Protein differences between the polymeric and monomeric IgA1 size-exclusion fractions of human serum

Serum IgA1 from IgA nephropathy patients and healthy controls was purified on jacalin and separated by size-exclusion chromatography. This comparison sets the intermediate fraction, expected to hold polymeric IgA1, against the monomeric fraction. Co-purifying serum proteins partition between the fractions according to their own size or their binding to IgA1.

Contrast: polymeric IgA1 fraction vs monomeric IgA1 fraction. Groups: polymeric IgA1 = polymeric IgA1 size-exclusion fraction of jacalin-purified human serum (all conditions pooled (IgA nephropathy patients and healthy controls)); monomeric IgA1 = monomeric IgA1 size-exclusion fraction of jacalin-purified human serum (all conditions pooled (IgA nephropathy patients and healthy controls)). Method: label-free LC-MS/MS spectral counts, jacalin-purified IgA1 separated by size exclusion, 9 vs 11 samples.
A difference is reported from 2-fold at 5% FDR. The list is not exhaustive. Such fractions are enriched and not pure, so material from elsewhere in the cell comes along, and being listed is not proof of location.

Of 119 proteins compared, 14 were higher and 10 lower in “polymeric IgA1” than in “monomeric IgA1”.

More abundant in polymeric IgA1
Gene,Protein name,Fold
APOB,Apolipoprotein B-100,270x
IGHM,Immunoglobulin heavy constant mu,200x
C1S,Complement C1s subcomponent,47x
A2M,Alpha-2-macroglobulin,22x
C1R,Complement C1r subcomponent,20x
HPR,Haptoglobin-related protein,15x
GP1BA,Platelet glycoprotein Ib alpha chain,15x
CLU,Clusterin,12x
LPA,Apolipoprotein(a),11x
VTN,Vitronectin,9.7x
FN1,Fibronectin,7.4x
APOL1,Apolipoprotein L1,7.2x
FCN3,Ficolin-3,6.8x

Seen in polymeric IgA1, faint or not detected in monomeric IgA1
Gene,Description,Replicates detected
C4BPA,C4b-binding protein alpha chain,8/9

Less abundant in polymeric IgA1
Id,Description,Fold
SERPING1,Plasma protease C1 inhibitor,170x
P0DOX7,Immunoglobulin kappa light chain,31x
IGHD,Immunoglobulin heavy constant delta,17x
ITIH1,Inter-alpha-trypsin inhibitor heavy chain H1,17x
KNG1,Kininogen-1,15x
AMBP,Protein AMBP,9.9x
IGKV3-20,Immunoglobulin kappa variable 3-20,9.4x
IGHG1,Immunoglobulin heavy constant gamma 1,7.6x
P0DOX2,Immunoglobulin alpha-2 heavy chain,7.1x
ITIH2,Inter-alpha-trypsin inhibitor heavy chain H2,6.2x

The polymeric fraction is enriched in large serum assemblies: apolipoprotein B-100, IgM heavy chain, alpha-2-macroglobulin and the C1r and C1s subunits of complement C1. C1 inhibitor, kininogen-1, AMBP and inter-alpha-trypsin inhibitor heavy chain H1 are instead much higher in the monomeric fraction. Co-elution by size does not by itself show association with IgA1.